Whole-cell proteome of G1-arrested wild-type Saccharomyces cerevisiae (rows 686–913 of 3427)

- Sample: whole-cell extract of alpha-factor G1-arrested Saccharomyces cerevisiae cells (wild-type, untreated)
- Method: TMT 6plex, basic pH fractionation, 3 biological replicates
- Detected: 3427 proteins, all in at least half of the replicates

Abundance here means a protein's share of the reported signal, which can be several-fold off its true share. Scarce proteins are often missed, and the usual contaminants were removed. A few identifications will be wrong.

{"Rank": 686, "Gene name": "YMR099C", "Description": "Glucose-6-phosphate 1-epimerase", "Share (ppm)": 340}
{"Rank": 687, "Gene name": "PRC1", "Description": "Carboxypeptidase Y", "Share (ppm)": 340}
{"Rank": 688, "Gene name": "RCN2", "Description": "Regulator of calcineurin 2", "Share (ppm)": 340}
{"Rank": 689, "Gene name": "MRT4", "Description": "Ribosome assembly factor MRT4", "Share (ppm)": 340}
{"Rank": 690, "Gene name": "RNA1", "Description": "Ran GTPase-activating protein 1", "Share (ppm)": 340}
{"Rank": 691, "Gene name": "ERG27", "Description": "3-keto-steroid reductase ERG27", "Share (ppm)": 340}
{"Rank": 692, "Gene name": "MEX67", "Description": "mRNA export factor MEX67", "Share (ppm)": 340}
{"Rank": 693, "Gene name": "COX13", "Description": "Cytochrome c oxidase subunit 13, mitochondrial", "Share (ppm)": 340}
{"Rank": 694, "Gene name": "UTP22", "Description": "U3 small nucleolar RNA-associated protein 22", "Share (ppm)": 330}
{"Rank": 695, "Gene name": "PUT2", "Description": "Delta-1-pyrroline-5-carboxylate dehydrogenase, mitochondrial", "Share (ppm)": 330}
{"Rank": 696, "Gene name": "KGD2", "Description": "Dihydrolipoyllysine-residue succinyltransferase component of 2-oxoglutarate dehydrogenase complex, mitochondrial", "Share (ppm)": 330}
{"Rank": 697, "Gene name": "RPN11", "Description": "Ubiquitin carboxyl-terminal hydrolase RPN11", "Share (ppm)": 330}
{"Rank": 698, "Gene name": "REG1", "Description": "Resistance to glucose repression protein 1", "Share (ppm)": 330}
{"Rank": 699, "Gene name": "YBR056W", "Description": "Uncharacterized glycosyl hydrolase YBR056W", "Share (ppm)": 330}
{"Rank": 700, "Gene name": "ILV6", "Description": "Acetolactate synthase small subunit, mitochondrial", "Share (ppm)": 330}
{"Rank": 701, "Gene name": "TOH1", "Description": "Probable circularly permuted 1,3-beta-glucanase YJL171C", "Share (ppm)": 330}
{"Rank": 702, "Gene name": "GRE3", "Description": "NADPH-dependent aldose reductase GRE3", "Share (ppm)": 330}
{"Rank": 703, "Gene name": "NAB6", "Description": "RNA-binding protein NAB6", "Share (ppm)": 330}
{"Rank": 704, "Gene name": "DJP1", "Description": "DnaJ-like protein 1", "Share (ppm)": 330}
{"Rank": 705, "Gene name": "CMP2", "Description": "Serine/threonine-protein phosphatase 2B catalytic subunit A2", "Share (ppm)": 330}
{"Rank": 706, "Gene name": "HSP150", "Description": "Cell wall mannoprotein HSP150", "Share (ppm)": 330}
{"Rank": 707, "Gene name": "GPP2", "Description": "Glycerol-1-phosphate phosphohydrolase 2", "Share (ppm)": 330}
{"Rank": 708, "Gene name": "NOP10", "Description": "H/ACA ribonucleoprotein complex subunit NOP10", "Share (ppm)": 330}
{"Rank": 709, "Gene name": "CDC55", "Description": "Protein phosphatase PP2A regulatory subunit B", "Share (ppm)": 330}
{"Rank": 710, "Gene name": "HTS1", "Description": "Histidine--tRNA ligase, mitochondrial", "Share (ppm)": 330}
{"Rank": 711, "Gene name": "URA6", "Description": "Uridylate kinase", "Share (ppm)": 330}
{"Rank": 712, "Gene name": "UGP1", "Description": "UTP--glucose-1-phosphate uridylyltransferase", "Share (ppm)": 330}
{"Rank": 713, "Gene name": "ATG27", "Description": "Autophagy-related protein 27", "Share (ppm)": 330}
{"Rank": 714, "Gene name": "THR1", "Description": "Homoserine kinase", "Share (ppm)": 330}
{"Rank": 715, "Gene name": "MPM1", "Description": "Mitochondrial peculiar membrane protein 1", "Share (ppm)": 330}
{"Rank": 716, "Gene name": "OLE1", "Description": "Acyl-CoA desaturase 1", "Share (ppm)": 330}
{"Rank": 717, "Gene name": "UTP20", "Description": "U3 small nucleolar RNA-associated protein 20", "Share (ppm)": 330}
{"Rank": 718, "Gene name": "NRD1", "Description": "Protein NRD1", "Share (ppm)": 330}
{"Rank": 719, "Gene name": "DAP2", "Description": "Dipeptidyl aminopeptidase B", "Share (ppm)": 320}
{"Rank": 720, "Gene name": "YMR315W", "Description": "Uncharacterized protein YMR315W", "Share (ppm)": 320}
{"Rank": 721, "Gene name": "RTC3", "Description": "Restriction of telomere capping protein 3", "Share (ppm)": 320}
{"Rank": 722, "Gene name": "RPC37", "Description": "DNA-directed RNA polymerase III subunit RPC5", "Share (ppm)": 320}
{"Rank": 723, "Gene name": "MEU1", "Description": "S-methyl-5'-thioadenosine phosphorylase", "Share (ppm)": 320}
{"Rank": 724, "Gene name": "SFB3", "Description": "SED5-binding protein 3", "Share (ppm)": 320}
{"Rank": 725, "Gene name": "STO1", "Description": "Nuclear cap-binding protein complex subunit 1", "Share (ppm)": 320}
{"Rank": 726, "Gene name": "ARG5,6", "Description": "Protein ARG5,6, mitochondrial", "Share (ppm)": 320}
{"Rank": 727, "Gene name": "MLP2", "Description": "Protein MLP2", "Share (ppm)": 320}
{"Rank": 728, "Gene name": "MIC19", "Description": "MICOS complex subunit MIC19", "Share (ppm)": 320}
{"Rank": 729, "Gene name": "AIP1", "Description": "Actin-interacting protein 1", "Share (ppm)": 320}
{"Rank": 730, "Gene name": "SCS2", "Description": "Vesicle-associated membrane protein-associated protein SCS2", "Share (ppm)": 320}
{"Rank": 731, "Gene name": "SDA1", "Description": "Protein SDA1", "Share (ppm)": 320}
{"Rank": 732, "Gene name": "YKR018C", "Description": "IML2-like protein YKR018C", "Share (ppm)": 320}
{"Rank": 733, "Gene name": "PAT1", "Description": "Deadenylation-dependent mRNA-decapping factor PAT1", "Share (ppm)": 320}
{"Rank": 734, "Gene name": "RPN9", "Description": "26S proteasome regulatory subunit RPN9", "Share (ppm)": 320}
{"Rank": 735, "Gene name": "LAP3", "Description": "Cysteine proteinase 1, mitochondrial", "Share (ppm)": 320}
{"Rank": 736, "Gene name": "ERP1", "Description": "Protein ERP1", "Share (ppm)": 320}
{"Rank": 737, "Gene name": "COX6", "Description": "Cytochrome c oxidase subunit 6, mitochondrial", "Share (ppm)": 320}
{"Rank": 738, "Gene name": "RRB1", "Description": "Ribosome assembly protein RRB1", "Share (ppm)": 320}
{"Rank": 739, "Gene name": "PGM2", "Description": "Phosphoglucomutase 2", "Share (ppm)": 320}
{"Rank": 740, "Gene name": "TSR4", "Description": "20S rRNA accumulation protein 4", "Share (ppm)": 320}
{"Rank": 741, "Gene name": "ERG1", "Description": "Squalene epoxidase ERG1", "Share (ppm)": 320}
{"Rank": 742, "Gene name": "YFR006W", "Description": "Uncharacterized peptidase YFR006W", "Share (ppm)": 320}
{"Rank": 743, "Gene name": "PAM1", "Description": "Protein PAM1", "Share (ppm)": 320}
{"Rank": 744, "Gene name": "HSP10", "Description": "10 kDa heat shock protein, mitochondrial", "Share (ppm)": 310}
{"Rank": 745, "Gene name": "RFA2", "Description": "Replication factor A protein 2", "Share (ppm)": 310}
{"Rank": 746, "Gene name": "AAT2", "Description": "Aspartate aminotransferase, cytoplasmic", "Share (ppm)": 310}
{"Rank": 747, "Gene name": "RNR1", "Description": "Ribonucleoside-diphosphate reductase large chain 1", "Share (ppm)": 310}
{"Rank": 748, "Gene name": "PRS5", "Description": "Ribose-phosphate pyrophosphokinase 5", "Share (ppm)": 310}
{"Rank": 749, "Gene name": "AIM21", "Description": "Altered inheritance of mitochondria protein 21", "Share (ppm)": 310}
{"Rank": 750, "Gene name": "SNF7", "Description": "Vacuolar-sorting protein SNF7", "Share (ppm)": 310}
{"Rank": 751, "Gene name": "ASN2", "Description": "Asparagine synthetase [glutamine-hydrolyzing] 2", "Share (ppm)": 310}
{"Rank": 752, "Gene name": "RPS29A", "Description": "Small ribosomal subunit protein uS14A", "Share (ppm)": 310}
{"Rank": 753, "Gene name": "SEC24", "Description": "Protein transport protein SEC24", "Share (ppm)": 310}
{"Rank": 754, "Gene name": "NOP7", "Description": "Pescadillo homolog", "Share (ppm)": 310}
{"Rank": 755, "Gene name": "HAL5", "Description": "Serine/threonine-protein kinase HAL5", "Share (ppm)": 310}
{"Rank": 756, "Gene name": "MPP10", "Description": "U3 small nucleolar RNA-associated protein MPP10", "Share (ppm)": 310}
{"Rank": 757, "Gene name": "PAM16", "Description": "Mitochondrial import inner membrane translocase subunit TIM16", "Share (ppm)": 310}
{"Rank": 758, "Gene name": "YRB1", "Description": "Ran-specific GTPase-activating protein 1", "Share (ppm)": 310}
{"Rank": 759, "Gene name": "ARP2", "Description": "Actin-related protein 2", "Share (ppm)": 310}
{"Rank": 760, "Gene name": "VPH1", "Description": "V-type proton ATPase subunit a, vacuolar isoform", "Share (ppm)": 310}
{"Rank": 761, "Gene name": "FET3", "Description": "Iron transport multicopper oxidase FET3", "Share (ppm)": 310}
{"Rank": 762, "Gene name": "IST2", "Description": "Increased sodium tolerance protein 2", "Share (ppm)": 310}
{"Rank": 763, "Gene name": "ABP140", "Description": "tRNA(Thr) (cytosine(32)-N(3))-methyltransferase", "Share (ppm)": 300}
{"Rank": 764, "Gene name": "YTM1", "Description": "Ribosome biogenesis protein YTM1", "Share (ppm)": 300}
{"Rank": 765, "Gene name": "VMA6", "Description": "V-type proton ATPase subunit d", "Share (ppm)": 300}
{"Rank": 766, "Gene name": "CKS1", "Description": "Cyclin-dependent kinases regulatory subunit", "Share (ppm)": 300}
{"Rank": 767, "Gene name": "PMC1", "Description": "Calcium-transporting ATPase 2", "Share (ppm)": 300}
{"Rank": 768, "Gene name": "HMG1", "Description": "3-hydroxy-3-methylglutaryl-coenzyme A reductase 1", "Share (ppm)": 300}
{"Rank": 769, "Gene name": "CAP2", "Description": "F-actin-capping protein subunit beta", "Share (ppm)": 300}
{"Rank": 770, "Gene name": "CUE5", "Description": "Ubiquitin-binding protein CUE5", "Share (ppm)": 300}
{"Rank": 771, "Gene name": "UBP6", "Description": "Ubiquitin carboxyl-terminal hydrolase 6", "Share (ppm)": 300}
{"Rank": 772, "Gene name": "TMA7", "Description": "Translation machinery-associated protein 7", "Share (ppm)": 300}
{"Rank": 773, "Gene name": "ACO2", "Description": "Homocitrate dehydratase, mitochondrial", "Share (ppm)": 300}
{"Rank": 774, "Gene name": "TFS1", "Description": "Carboxypeptidase Y inhibitor", "Share (ppm)": 300}
{"Rank": 775, "Gene name": "ADH6", "Description": "NADP-dependent alcohol dehydrogenase 6", "Share (ppm)": 300}
{"Rank": 776, "Gene name": "UBP2", "Description": "Ubiquitin carboxyl-terminal hydrolase 2", "Share (ppm)": 300}
{"Rank": 777, "Gene name": "TOM1", "Description": "E3 ubiquitin-protein ligase TOM1", "Share (ppm)": 300}
{"Rank": 778, "Gene name": "SUI2", "Description": "Eukaryotic translation initiation factor 2 subunit alpha", "Share (ppm)": 300}
{"Rank": 779, "Gene name": "PRE9", "Description": "Proteasome subunit alpha type-3", "Share (ppm)": 300}
{"Rank": 780, "Gene name": "YPK1", "Description": "Serine/threonine-protein kinase YPK1", "Share (ppm)": 300}
{"Rank": 781, "Gene name": "SHE3", "Description": "SWI5-dependent HO expression protein 3", "Share (ppm)": 300}
{"Rank": 782, "Gene name": "MAK21", "Description": "Ribosome biogenesis protein MAK21", "Share (ppm)": 300}
{"Rank": 783, "Gene name": "SCD6", "Description": "Protein SCD6", "Share (ppm)": 290}
{"Rank": 784, "Gene name": "DBP3", "Description": "ATP-dependent RNA helicase DBP3", "Share (ppm)": 290}
{"Rank": 785, "Gene name": "STE23", "Description": "A-factor-processing enzyme", "Share (ppm)": 290}
{"Rank": 786, "Gene name": "GBP2", "Description": "Serine/arginine (SR)-type shuttling mRNA binding protein GBP2", "Share (ppm)": 290}
{"Rank": 787, "Gene name": "RPE1", "Description": "Ribulose-phosphate 3-epimerase", "Share (ppm)": 290}
{"Rank": 788, "Gene name": "CYM1", "Description": "Presequence protease, mitochondrial", "Share (ppm)": 290}
{"Rank": 789, "Gene name": "COG7", "Description": "Conserved oligomeric Golgi complex subunit 7", "Share (ppm)": 290}
{"Rank": 790, "Gene name": "YBL036C", "Description": "Pyridoxal phosphate homeostasis protein", "Share (ppm)": 290}
{"Rank": 791, "Gene name": "SEC7", "Description": "ADP-ribosylation factor guanine nucleotide-exchange factor SEC7", "Share (ppm)": 290}
{"Rank": 792, "Gene name": "RPS27A", "Description": "Small ribosomal subunit protein eS27A", "Share (ppm)": 290}
{"Rank": 793, "Gene name": "GOS1", "Description": "Golgi SNAP receptor complex member 1", "Share (ppm)": 290}
{"Rank": 794, "Gene name": "RLP7", "Description": "Ribosome biogenesis protein RLP7", "Share (ppm)": 290}
{"Rank": 795, "Gene name": "CBR1", "Description": "NADH-cytochrome b5 reductase 1", "Share (ppm)": 290}
{"Rank": 796, "Gene name": "UGA1", "Description": "4-aminobutyrate aminotransferase", "Share (ppm)": 290}
{"Rank": 797, "Gene name": "KRE2", "Description": "Glycolipid 2-alpha-mannosyltransferase", "Share (ppm)": 290}
{"Rank": 798, "Gene name": "GUK1", "Description": "Guanylate kinase", "Share (ppm)": 290}
{"Rank": 799, "Gene name": "HRB1", "Description": "Serine/arginine (SR)-type shuttling mRNA binding protein HRB1", "Share (ppm)": 290}
{"Rank": 800, "Gene name": "MCM3", "Description": "DNA replication licensing factor MCM3", "Share (ppm)": 290}
{"Rank": 801, "Gene name": "RMT2", "Description": "Protein arginine N-methyltransferase 2", "Share (ppm)": 290}
{"Rank": 802, "Gene name": "SLY1", "Description": "Protein SLY1", "Share (ppm)": 290}
{"Rank": 803, "Gene name": "YTA12", "Description": "Mitochondrial inner membrane m-AAA protease component YTA12", "Share (ppm)": 290}
{"Rank": 804, "Gene name": "URA8", "Description": "CTP synthase 2", "Share (ppm)": 290}
{"Rank": 805, "Gene name": "YCK3", "Description": "Casein kinase I homolog 3", "Share (ppm)": 290}
{"Rank": 806, "Gene name": "ALD3", "Description": "Aldehyde dehydrogenase [NAD(P)+] 2", "Share (ppm)": 290}
{"Rank": 807, "Gene name": "PBP4", "Description": "Protein PBP4", "Share (ppm)": 290}
{"Rank": 808, "Gene name": "TRM112", "Description": "Multifunctional methyltransferase subunit TRM112", "Share (ppm)": 290}
{"Rank": 809, "Gene name": "LEU9", "Description": "2-isopropylmalate synthase 2, mitochondrial", "Share (ppm)": 290}
{"Rank": 810, "Gene name": "YPR1", "Description": "Aldehyde reductase YPR1", "Share (ppm)": 290}
{"Rank": 811, "Gene name": "PHO8", "Description": "Repressible alkaline phosphatase", "Share (ppm)": 280}
{"Rank": 812, "Gene name": "ALD5", "Description": "Aldehyde dehydrogenase 5, mitochondrial", "Share (ppm)": 280}
{"Rank": 813, "Gene name": "RNR2", "Description": "Ribonucleoside-diphosphate reductase small chain 1", "Share (ppm)": 280}
{"Rank": 814, "Gene name": "TMA10", "Description": "Translation machinery-associated protein 10", "Share (ppm)": 280}
{"Rank": 815, "Gene name": "IDP2", "Description": "Isocitrate dehydrogenase [NADP] cytoplasmic", "Share (ppm)": 280}
{"Rank": 816, "Gene name": "EHT1", "Description": "Medium-chain fatty acid ethyl ester synthase/esterase 2", "Share (ppm)": 280}
{"Rank": 817, "Gene name": "PHO3", "Description": "Constitutive acid phosphatase", "Share (ppm)": 280}
{"Rank": 818, "Gene name": "SLX9", "Description": "Ribosome biogenesis protein SLX9", "Share (ppm)": 280}
{"Rank": 819, "Gene name": "TY1B-DR3", "Description": "Transposon Ty1-DR3 Gag-Pol polyprotein", "Share (ppm)": 280}
{"Rank": 820, "Gene name": "RRP6", "Description": "Exosome complex exonuclease RRP6", "Share (ppm)": 280}
{"Rank": 821, "Gene name": "YPT7", "Description": "Ypt/Rab-type GTPase YPT7", "Share (ppm)": 280}
{"Rank": 822, "Gene name": "UBC13", "Description": "Ubiquitin-conjugating enzyme E2 13", "Share (ppm)": 280}
{"Rank": 823, "Gene name": "MDY2", "Description": "Ubiquitin-like protein MDY2", "Share (ppm)": 280}
{"Rank": 824, "Gene name": "BUD14", "Description": "Bud site selection protein 14", "Share (ppm)": 280}
{"Rank": 825, "Gene name": "STH1", "Description": "Nuclear protein STH1/NPS1", "Share (ppm)": 280}
{"Rank": 826, "Gene name": "BAT2", "Description": "Branched-chain-amino-acid aminotransferase, cytosolic", "Share (ppm)": 280}
{"Rank": 827, "Gene name": "NAB2", "Description": "Nuclear polyadenylated RNA-binding protein NAB2", "Share (ppm)": 280}
{"Rank": 828, "Gene name": "SNZ1", "Description": "Pyridoxal 5'-phosphate synthase subunit SNZ1", "Share (ppm)": 280}
{"Rank": 829, "Gene name": "IMD3", "Description": "Inosine-5'-monophosphate dehydrogenase 3", "Share (ppm)": 280}
{"Rank": 830, "Gene name": "MIR1", "Description": "Mitochondrial phosphate carrier protein", "Share (ppm)": 280}
{"Rank": 831, "Gene name": "ARG8", "Description": "Acetylornithine aminotransferase, mitochondrial", "Share (ppm)": 280}
{"Rank": 832, "Gene name": "DBP5", "Description": "ATP-dependent RNA helicase DBP5", "Share (ppm)": 280}
{"Rank": 833, "Gene name": "YJL055W", "Description": "LOG family protein YJL055W", "Share (ppm)": 270}
{"Rank": 834, "Gene name": "NAM9", "Description": "Small ribosomal subunit protein uS4m", "Share (ppm)": 270}
{"Rank": 835, "Gene name": "EXG1", "Description": "Glucan 1,3-beta-glucosidase I/II", "Share (ppm)": 270}
{"Rank": 836, "Gene name": "HIS6", "Description": "1-(5-phosphoribosyl)-5-[(5-phosphoribosylamino)methylideneamino] imidazole-4-carboxamide isomerase", "Share (ppm)": 270}
{"Rank": 837, "Gene name": "GYL1", "Description": "Probable GTPase-activating protein GYL1", "Share (ppm)": 270}
{"Rank": 838, "Gene name": "ENP1", "Description": "Essential nuclear protein 1", "Share (ppm)": 270}
{"Rank": 839, "Gene name": "TRM2", "Description": "tRNA (uracil(54)-C(5))-methyltransferase", "Share (ppm)": 270}
{"Rank": 840, "Gene name": "OSH6", "Description": "Oxysterol-binding protein homolog 6", "Share (ppm)": 270}
{"Rank": 841, "Gene name": "GIR2", "Description": "Protein GIR2", "Share (ppm)": 270}
{"Rank": 842, "Gene name": "SMC3", "Description": "Structural maintenance of chromosomes protein 3", "Share (ppm)": 270}
{"Rank": 843, "Gene name": "MYO5", "Description": "Myosin-5", "Share (ppm)": 270}
{"Rank": 844, "Gene name": "RPS30B", "Description": "Small ribosomal subunit protein eS30B", "Share (ppm)": 270}
{"Rank": 845, "Gene name": "IDH2", "Description": "Isocitrate dehydrogenase [NAD] subunit 2, mitochondrial", "Share (ppm)": 270}
{"Rank": 846, "Gene name": "VRP1", "Description": "Verprolin", "Share (ppm)": 270}
{"Rank": 847, "Gene name": "GIM4", "Description": "Prefoldin subunit 2", "Share (ppm)": 270}
{"Rank": 848, "Gene name": "TPS2", "Description": "Trehalose-phosphatase", "Share (ppm)": 270}
{"Rank": 849, "Gene name": "PRS1", "Description": "Ribose-phosphate pyrophosphokinase 1", "Share (ppm)": 270}
{"Rank": 850, "Gene name": "ASP1", "Description": "L-asparaginase 1", "Share (ppm)": 270}
{"Rank": 851, "Gene name": "ABF1", "Description": "ARS-binding factor 1", "Share (ppm)": 270}
{"Rank": 852, "Gene name": "GLR1", "Description": "Glutathione reductase", "Share (ppm)": 270}
{"Rank": 853, "Gene name": "LTV1", "Description": "Protein LTV1", "Share (ppm)": 270}
{"Rank": 854, "Gene name": "NOC2", "Description": "Nucleolar complex protein 2", "Share (ppm)": 270}
{"Rank": 855, "Gene name": "GDH2", "Description": "NAD-specific glutamate dehydrogenase", "Share (ppm)": 270}
{"Rank": 856, "Gene name": "SRO9", "Description": "RNA-binding protein SRO9", "Share (ppm)": 270}
{"Rank": 857, "Gene name": "SEC13", "Description": "Protein transport protein SEC13", "Share (ppm)": 270}
{"Rank": 858, "Gene name": "YPT52", "Description": "GTP-binding protein YPT52", "Share (ppm)": 270}
{"Rank": 859, "Gene name": "TIM10", "Description": "Mitochondrial import inner membrane translocase subunit TIM10", "Share (ppm)": 270}
{"Rank": 860, "Gene name": "SWI6", "Description": "Regulatory protein SWI6", "Share (ppm)": 270}
{"Rank": 861, "Gene name": "KRR1", "Description": "KRR1 small subunit processome component", "Share (ppm)": 270}
{"Rank": 862, "Gene name": "GLC7", "Description": "Serine/threonine-protein phosphatase PP1-2", "Share (ppm)": 270}
{"Rank": 863, "Gene name": "IKI3", "Description": "Elongator complex protein 1", "Share (ppm)": 270}
{"Rank": 864, "Gene name": "TOS1", "Description": "Probable circularly permuted 1,3-beta-glucanase TOS1", "Share (ppm)": 270}
{"Rank": 865, "Gene name": "SSQ1", "Description": "Iron-sulfur cluster biogenesis chaperone, mitochondrial", "Share (ppm)": 270}
{"Rank": 866, "Gene name": "RFC1", "Description": "Replication factor C subunit 1", "Share (ppm)": 270}
{"Rank": 867, "Gene name": "ACP1", "Description": "Acyl carrier protein, mitochondrial", "Share (ppm)": 270}
{"Rank": 868, "Gene name": "NST1", "Description": "Stress response protein NST1", "Share (ppm)": 270}
{"Rank": 869, "Gene name": "TUM1", "Description": "Thiosulfate sulfurtransferase TUM1", "Share (ppm)": 260}
{"Rank": 870, "Gene name": "MIC60", "Description": "MICOS complex subunit MIC60", "Share (ppm)": 260}
{"Rank": 871, "Gene name": "TDA3", "Description": "Putative oxidoreductase TDA3", "Share (ppm)": 260}
{"Rank": 872, "Gene name": "YLR287C", "Description": "Uncharacterized protein YLR287C", "Share (ppm)": 260}
{"Rank": 873, "Gene name": "SXM1", "Description": "Importin beta SMX1", "Share (ppm)": 260}
{"Rank": 874, "Gene name": "YLR179C", "Description": "Uncharacterized protein YLR179C", "Share (ppm)": 260}
{"Rank": 875, "Gene name": "AFG2", "Description": "ATPase family gene 2 protein", "Share (ppm)": 260}
{"Rank": 876, "Gene name": "TFB1", "Description": "General transcription and DNA repair factor IIH subunit TFB1", "Share (ppm)": 260}
{"Rank": 877, "Gene name": "DUS3", "Description": "tRNA-dihydrouridine(47) synthase [NAD(P)(+)]", "Share (ppm)": 260}
{"Rank": 878, "Gene name": "ICL1", "Description": "Isocitrate lyase", "Share (ppm)": 260}
{"Rank": 879, "Gene name": "YME1", "Description": "Mitochondrial inner membrane i-AAA protease supercomplex subunit YME1", "Share (ppm)": 260}
{"Rank": 880, "Gene name": "TPS1", "Description": "Alpha,alpha-trehalose-phosphate synthase [UDP-forming] 56 kDa subunit", "Share (ppm)": 260}
{"Rank": 881, "Gene name": "YOR1", "Description": "Oligomycin resistance ATP-dependent permease YOR1", "Share (ppm)": 260}
{"Rank": 882, "Gene name": "NPP1", "Description": "Ectonucleotide pyrophosphatase/phosphodiesterase 1", "Share (ppm)": 260}
{"Rank": 883, "Gene name": "MAP1", "Description": "Methionine aminopeptidase 1", "Share (ppm)": 260}
{"Rank": 884, "Gene name": "SRP68", "Description": "Signal recognition particle subunit SRP68", "Share (ppm)": 260}
{"Rank": 885, "Gene name": "UFD1", "Description": "Ubiquitin fusion degradation protein 1", "Share (ppm)": 260}
{"Rank": 886, "Gene name": "ADE17", "Description": "Bifunctional purine biosynthesis protein ADE17", "Share (ppm)": 260}
{"Rank": 887, "Gene name": "SEC26", "Description": "Coatomer subunit beta", "Share (ppm)": 260}
{"Rank": 888, "Gene name": "YOL098C", "Description": "Uncharacterized protein YOL098C", "Share (ppm)": 260}
{"Rank": 889, "Gene name": "FUS1", "Description": "Nuclear fusion protein FUS1", "Share (ppm)": 260}
{"Rank": 890, "Gene name": "ASG7", "Description": "Protein ASG7", "Share (ppm)": 260}
{"Rank": 891, "Gene name": "BEM2", "Description": "GTPase-activating protein BEM2/IPL2", "Share (ppm)": 260}
{"Rank": 892, "Gene name": "DLD2", "Description": "D-2-hydroxyglutarate--pyruvate transhydrogenase DLD2", "Share (ppm)": 260}
{"Rank": 893, "Gene name": "HTA1", "Description": "Histone H2A.1", "Share (ppm)": 250}
{"Rank": 894, "Gene name": "CLC1", "Description": "Clathrin light chain", "Share (ppm)": 250}
{"Rank": 895, "Gene name": "BCP1", "Description": "Protein BCP1", "Share (ppm)": 250}
{"Rank": 896, "Gene name": "PRO1", "Description": "Glutamate 5-kinase", "Share (ppm)": 250}
{"Rank": 897, "Gene name": "SKP1", "Description": "Suppressor of kinetochore protein 1", "Share (ppm)": 250}
{"Rank": 898, "Gene name": "PRD1", "Description": "Saccharolysin", "Share (ppm)": 250}
{"Rank": 899, "Gene name": "SEC4", "Description": "Ras-related protein SEC4", "Share (ppm)": 250}
{"Rank": 900, "Gene name": "UBP14", "Description": "Ubiquitin carboxyl-terminal hydrolase 14", "Share (ppm)": 250}
{"Rank": 901, "Gene name": "SED5", "Description": "Integral membrane protein SED5", "Share (ppm)": 250}
{"Rank": 902, "Gene name": "ARO9", "Description": "Aromatic amino acid aminotransferase 2", "Share (ppm)": 250}
{"Rank": 903, "Gene name": "AIM17", "Description": "Probable oxidoreductase AIM17", "Share (ppm)": 250}
{"Rank": 904, "Gene name": "PUS7", "Description": "Multisubstrate pseudouridine synthase 7", "Share (ppm)": 250}
{"Rank": 905, "Gene name": "HEM15", "Description": "Ferrochelatase, mitochondrial", "Share (ppm)": 250}
{"Rank": 906, "Gene name": "CYB5", "Description": "Cytochrome b5", "Share (ppm)": 250}
{"Rank": 907, "Gene name": "CRP1", "Description": "Cruciform DNA-recognizing protein 1", "Share (ppm)": 250}
{"Rank": 908, "Gene name": "DRE2", "Description": "Fe-S cluster assembly protein DRE2", "Share (ppm)": 250}
{"Rank": 909, "Gene name": "ARC35", "Description": "Actin-related protein 2/3 complex subunit 2", "Share (ppm)": 250}
{"Rank": 910, "Gene name": "RRF1", "Description": "Ribosome-recycling factor, mitochondrial", "Share (ppm)": 250}
{"Rank": 911, "Gene name": "HMT1", "Description": "Protein arginine N-methyltransferase 1", "Share (ppm)": 250}
{"Rank": 912, "Gene name": "YNL035C", "Description": "Uncharacterized WD repeat-containing protein YNL035C", "Share (ppm)": 250}
{"Rank": 913, "Gene name": "PHB2", "Description": "Prohibitin-2", "Share (ppm)": 250}